Tyrosine phosphorylation in osimertinib-resistant AZR3 versus parental H1975 human lung adenocarcinoma cells during osimertinib exposure

H1975 is an EGFR-mutant human lung adenocarcinoma line, and AZR3 is a derivative selected for resistance to the irreversible EGFR inhibitor osimertinib. The resistant cells were maintained in the drug until three days before the experiment. Both lines received 50 nM osimertinib for one hour. Phosphotyrosine peptides were then immunoprecipitated and compared by SILAC.

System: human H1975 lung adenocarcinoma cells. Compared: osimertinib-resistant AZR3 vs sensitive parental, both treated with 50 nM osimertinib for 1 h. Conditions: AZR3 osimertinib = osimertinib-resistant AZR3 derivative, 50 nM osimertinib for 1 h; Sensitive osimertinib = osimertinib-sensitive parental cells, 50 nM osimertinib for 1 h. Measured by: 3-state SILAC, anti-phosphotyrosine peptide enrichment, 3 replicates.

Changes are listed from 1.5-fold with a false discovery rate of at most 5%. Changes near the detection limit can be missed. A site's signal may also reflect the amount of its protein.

Of 168 phosphorylation sites tested, 5 were higher and 8 lower in “AZR3 osimertinib” than in “Sensitive osimertinib”.

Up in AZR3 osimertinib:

| symbol | site | accession | fold change | replicates agreeing |
| --- | --- | --- | --- | --- |
| AXL | Y702 | P30530 | 6x | 3/3 |
| TGFB1I1 | Y60 | O43294 | 3.5x | 3/3 |
| MAPK9 | Y185 | P45984 | 2.6x | 3/3 |
| DENND2B | Y501 | P78524 | 2.2x | 3/3 |
| MYH9 | Y1408 | P35579 | 2.2x | 3/3 |

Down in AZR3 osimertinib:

| gene name | site | accession | fold change | replicates agreeing |
| --- | --- | --- | --- | --- |
| YES1/FYN/SRC | Y426 | P07947 | 3x | 3/3 |
| BCAR1 | Y387 | P56945 | 2.7x | 2/2 |
| BCAR1 | Y249 | P56945 | 2.2x | 2/2 |
| CTTN | Y446 | Q14247 | 2x | 2/2 |
| PIK3R2 | Y464 | O00459 | 1.9x | 3/3 |
| MCM2 | S139 | P49736 | 1.8x | 3/3 |
| HSP90AA1 | S231 | P07900 | 1.6x | 3/3 |
| HSP90AA1 | S263 | P07900 | 1.6x | 3/3 |

With EGFR inhibited in both lines, relatively few tyrosine sites differ. AXL Y702 remains among the clearest increases. Lower sites include the Src-family activation loop and the Src substrates p130Cas (BCAR1) and cortactin.